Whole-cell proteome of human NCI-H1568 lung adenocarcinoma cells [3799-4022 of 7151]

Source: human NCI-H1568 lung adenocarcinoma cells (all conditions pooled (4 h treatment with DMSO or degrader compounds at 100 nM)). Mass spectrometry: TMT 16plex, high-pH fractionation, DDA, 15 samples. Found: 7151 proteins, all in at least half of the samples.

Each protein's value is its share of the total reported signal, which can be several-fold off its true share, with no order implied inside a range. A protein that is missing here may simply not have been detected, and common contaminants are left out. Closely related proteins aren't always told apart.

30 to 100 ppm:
ABHD11 (sn-1-specific diacylglycerol lipase ABHD11); ABHD12 (Lysophosphatidylserine lipase ABHD12); ACAD8 (Isobutyryl-CoA dehydrogenase, mitochondrial); ACBD6 (Acyl-CoA-binding domain-containing protein 6); ACTR10 (Actin-related protein 10); ACYP2 (Acylphosphatase-2); ADAM17 (Disintegrin and metalloproteinase domain-containing protein 17); ADPRS (ADP-ribosylhydrolase ARH3); AGPAT5 (1-acyl-sn-glycerol-3-phosphate acyltransferase epsilon); ALG2 (Alpha-1,3/1,6-mannosyltransferase ALG2); ANAPC4 (Anaphase-promoting complex subunit 4); AP4E1 (AP-4 complex subunit epsilon-1); ARF5 (ADP-ribosylation factor 5); ARGLU1 (Arginine and glutamate-rich protein 1); ARID4A (AT-rich interactive domain-containing protein 4A); AS3MT (Arsenite methyltransferase); ATOX1 (Copper transport protein ATOX1); ATP13A3 (Polyamine-transporting ATPase 13A3); ATP6V0A2 (V-type proton ATPase 116 kDa subunit a 2); ATPAF1 (ATP synthase mitochondrial F1 complex assembly factor 1); ATXN1L (Ataxin-1-like).
AVEN (Cell death regulator Aven); B3GLCT (Beta-1,3-glucosyltransferase); BCAR3 (Breast cancer anti-estrogen resistance protein 3); BCKDHB (2-oxoisovalerate dehydrogenase subunit beta, mitochondrial); BLTP3B (Bridge-like lipid transfer protein family member 3B); BMI1 (Polycomb complex protein BMI-1); BUD23 (18S rRNA (guanine-N(7))-methyltransferase); C2CD5 (C2 domain-containing protein 5); C5orf22 (UPF0489 protein C5orf22); C7orf25 (UPF0415 protein C7orf25); CALCOCO1 (Calcium-binding and coiled-coil domain-containing protein 1); CARS2 (Probable cysteine--tRNA ligase, mitochondrial); CASP3 (Caspase-3); CCNA2 (Cyclin-A2); CDIPT (CDP-diacylglycerol--inositol 3-phosphatidyltransferase); CDYL (Chromodomain Y-like protein); CHEK2 (Serine/threonine-protein kinase Chk2); CHM (Rab proteins geranylgeranyltransferase component A 1); CHMP7 (Charged multivesicular body protein 7); CHURC1-FNTB (Protein farnesyltransferase subunit beta); CIP2A (Protein CIP2A).
CIT (Citron Rho-interacting kinase); CLDN1 (Claudin-1); CLU (Clusterin); CNNM3 (Metal transporter CNNM3); COL4A1 (Collagen alpha-1(IV) chain); CRLF3 (Cytokine receptor-like factor 3); CTBS (Di-N-acetylchitobiase); CYB5B (Cytochrome b5 type B); DCAF7 (DDB1- and CUL4-associated factor 7); DHRS7B (Dehydrogenase/reductase SDR family member 7B); DNAAF2 (Protein kintoun); DNAJB2 (DnaJ homolog subfamily B member 2); DNTTIP1 (Deoxynucleotidyltransferase terminal-interacting protein 1); DPM1 (Dolichol-phosphate mannosyltransferase subunit 1); DROSHA (Ribonuclease 3); DUSP11 (RNA/RNP complex-1-interacting phosphatase); DUSP12 (Dual specificity protein phosphatase 12); ECI1 (Enoyl-CoA delta isomerase 1, mitochondrial); EDEM3 (ER degradation-enhancing alpha-mannosidase-like protein 3); EPHB4 (Ephrin type-B receptor 4); ESRP2 (Epithelial splicing regulatory protein 2).
ETNK1 (Ethanolamine kinase 1); EZH2 (Histone-lysine N-methyltransferase EZH2); FBXO22 (F-box only protein 22); GCC1 (GRIP and coiled-coil domain-containing protein 1); GLE1 (mRNA export factor GLE1); GOLGA1 (Golgin subfamily A member 1); GPAT3 (Glycerol-3-phosphate acyltransferase 3); GSTM3 (Glutathione S-transferase Mu 3); GSTT1 (Glutathione S-transferase theta-1); GTF2H2C/GTF2H2 (General transcription factor IIH subunit 2-like protein); HAGH (Hydroxyacylglutathione hydrolase, mitochondrial); HINT3 (Adenosine 5'-monophosphoramidase HINT3); HMG20A (High mobility group protein 20A); HMGCL (Hydroxymethylglutaryl-CoA lyase, mitochondrial); HS1BP3 (HCLS1-binding protein 3); HS2ST1 (Heparan sulfate 2-O-sulfotransferase 1); ICE1 (Little elongation complex subunit 1); INTS11 (Integrator complex subunit 11); IREB2 (Iron-responsive element-binding protein 2); ISCU (Iron-sulfur cluster assembly enzyme ISCU); ITGA5 (Integrin alpha-5).
ITPK1 (Inositol-tetrakisphosphate 1-kinase); IVNS1ABP (Influenza virus NS1A-binding protein); KDM4B (Lysine-specific demethylase 4B); KIAA1671 (Uncharacterized protein KIAA1671); KIF3A (Kinesin-like protein KIF3A); KRIT1 (Krev interaction trapped protein 1); LCLAT1 (Lysocardiolipin acyltransferase 1); LLPH (Protein LLP homolog); LNPK (Endoplasmic reticulum junction formation protein lunapark); LPIN1 (Phosphatidate phosphatase LPIN1); LRIF1 (Ligand-dependent nuclear receptor-interacting factor 1); LUC7L (Putative RNA-binding protein Luc7-like 1); MAD2L1 (Mitotic spindle assembly checkpoint protein MAD2A); MAP3K4 (Mitogen-activated protein kinase kinase kinase 4); MAP4K4 (Mitogen-activated protein kinase kinase kinase kinase 4); MARCKSL1 (MARCKS-related protein); MAX (Protein max); MCAT (Malonyl-CoA-acyl carrier protein transacylase, mitochondrial); MCRIP1 (Mapk-regulated corepressor-interacting protein 1); MED15 (Mediator of RNA polymerase II transcription subunit 15); METTL13 (eEF1A lysine and N-terminal methyltransferase).
METTL14 (N(6)-adenosine-methyltransferase non-catalytic subunit METTL14); METTL5 (rRNA N(6)-adenosine-methyltransferase METTL5); MFN1 (Mitofusin-1); MFSD10 (Major facilitator superfamily domain-containing protein 10); MICAL1 ([F-actin]-monooxygenase MICAL1); MIX23 (Protein MIX23); MKLN1 (Muskelin); MKNK1 (MAP kinase-interacting serine/threonine-protein kinase 1); MMAB (Corrinoid adenosyltransferase MMAB); MON1B (Vacuolar fusion protein MON1 homolog B); MPZL1 (Myelin protein zero-like protein 1); MRI1 (Methylthioribose-1-phosphate isomerase); MRPL2 (Large ribosomal subunit protein uL2m); MRPL47 (Large ribosomal subunit protein uL29m); MSTO1 (Protein misato homolog 1); MTCH1 (Mitochondrial carrier homolog 1); MTRR (Methionine synthase reductase); N4BP1 (NEDD4-binding protein 1); NAA16 (N-alpha-acetyltransferase 16, NatA auxiliary subunit); NAA20 (N-alpha-acetyltransferase 20); NDE1 (Nuclear distribution protein nudE homolog 1).
NDUFA7 (NADH dehydrogenase [ubiquinone] 1 alpha subcomplex subunit 7); NECTIN1 (Nectin-1); NECTIN4 (Nectin-4); NFS1 (Cysteine desulfurase); NFYC (Nuclear transcription factor Y subunit gamma); NME3 (Nucleoside diphosphate kinase 3); NOTCH2 (Neurogenic locus notch homolog protein 2); NPC2 (NPC intracellular cholesterol transporter 2); NR4A3 (Nuclear receptor subfamily 4 group A member 3); NUBP2 (Cytosolic Fe-S cluster assembly factor NUBP2); NUDCD2 (NudC domain-containing protein 2); NUDT16L1 (Tudor-interacting repair regulator protein); NUP58 (Nucleoporin p58/p45); OBSL1 (Obscurin-like protein 1); ORC4 (Origin recognition complex subunit 4); OSBPL11 (Oxysterol-binding protein-related protein 11); OXR1 (Oxidation resistance protein 1); P2RX4 (P2X purinoceptor 4); PARD6B (Partitioning defective 6 homolog beta); PCIF1 (mRNA (2'-O-methyladenosine-N(6)-)-methyltransferase); PDLIM2 (PDZ and LIM domain protein 2).
PDRG1 (p53 and DNA damage-regulated protein 1); PI4KB (Phosphatidylinositol 4-kinase beta); PITPNC1 (Cytoplasmic phosphatidylinositol transfer protein 1); PLD2 (Phospholipase D2); POF1B (Protein POF1B); POLR1D (DNA-directed RNA polymerases I and III subunit RPAC2); POLR2E (DNA-directed RNA polymerases I, II, and III subunit RPABC1); POLR2L (DNA-directed RNA polymerases I, II, and III subunit RPABC5); PPHLN1 (Periphilin 1); PPP3R1 (Calcineurin subunit B type 1); PPP4R3B (Serine/threonine-protein phosphatase 4 regulatory subunit 3B); PRKD2 (Serine/threonine-protein kinase D2); PROSER2 (Proline and serine-rich protein 2); PRPS1 (Ribose-phosphate pyrophosphokinase 1); PTEN (Phosphatidylinositol 3,4,5-trisphosphate 3-phosphatase and dual-specificity protein phosphatase PTEN); PXDN (Peroxidasin homolog); PYM1 (Partner of Y14 and mago); RAB20 (Ras-related protein Rab-20); RAB25 (Ras-related protein Rab-25); RAB3D (Ras-related protein Rab-3D); RAD23A (UV excision repair protein RAD23 homolog A).
RBMXL1 (RNA binding motif protein, X-linked-like-1); RER1 (Protein RER1); RINT1 (RAD50-interacting protein 1); RNF114 (E3 ubiquitin-protein ligase RNF114); RNF123 (E3 ubiquitin-protein ligase RNF123); RNF25 (E3 ubiquitin-protein ligase RNF25); RNGTT (mRNA-capping enzyme); RP9 (Retinitis pigmentosa 9 protein); RPRD1A (Regulation of nuclear pre-mRNA domain-containing protein 1A); RRP7A (Ribosomal RNA-processing protein 7 homolog A); SCAF1 (Splicing factor, arginine/serine-rich 19); SCML2 (Sex comb on midleg-like protein 2); SDC1 (Syndecan-1); SDE2 (Splicing regulator SDE2); SEC24B (Protein transport protein Sec24B); SELENOS (Selenoprotein S); SENP6 (Sentrin-specific protease 6); SFSWAP (Splicing factor, suppressor of white-apricot homolog); SGF29 (SAGA-associated factor 29); SHROOM3 (Protein Shroom3); SIL1 (Nucleotide exchange factor SIL1).
SNCA (Alpha-synuclein); SNF8 (Vacuolar-sorting protein SNF8); SNX12 (Sorting nexin-12); SRP19 (Signal recognition particle 19 kDa protein); STEAP3 (Metalloreductase STEAP3); SYNJ2BP (Synaptojanin-2-binding protein); TACSTD2 (Tumor-associated calcium signal transducer 2); TAF2 (Transcription initiation factor TFIID subunit 2); TDP1 (Tyrosyl-DNA phosphodiesterase 1); TERF2IP (Telomeric repeat-binding factor 2-interacting protein 1); TLK2 (Serine/threonine-protein kinase tousled-like 2); TLN2 (Talin-2); TOR4A (Torsin-4A); TP53BP2 (Apoptosis-stimulating of p53 protein 2); TRAPPC6B (Trafficking protein particle complex subunit 6B); TRMT112 (Multifunctional methyltransferase subunit TRM112-like protein); TRNAU1AP (tRNA selenocysteine 1-associated protein 1); TSEN34 (tRNA-splicing endonuclease subunit Sen34); TSPAN14 (Tetraspanin-14); TSPO (Translocator protein); TTI2 (TELO2-interacting protein 2).
TTPAL (Alpha-tocopherol transfer protein-like); TXNDC17 (Thioredoxin domain-containing protein 17); UBE2E1 (Ubiquitin-conjugating enzyme E2 E1); UBL4A (Ubiquitin-like protein 4A); UBQLN4 (Ubiquilin-4); UQCR10 (Cytochrome b-c1 complex subunit 9); VMA12 (Vacuolar ATPase assembly protein VMA12); VPS37B (Vacuolar protein sorting-associated protein 37B); XRCC4 (DNA repair protein XRCC4); YEATS4 (YEATS domain-containing protein 4); YRDC (Threonylcarbamoyl-AMP synthase); ZMAT2 (Zinc finger matrin-type protein 2); ZNFX1 (NFX1-type zinc finger-containing protein 1); ZNHIT2 (Zinc finger HIT domain-containing protein 2).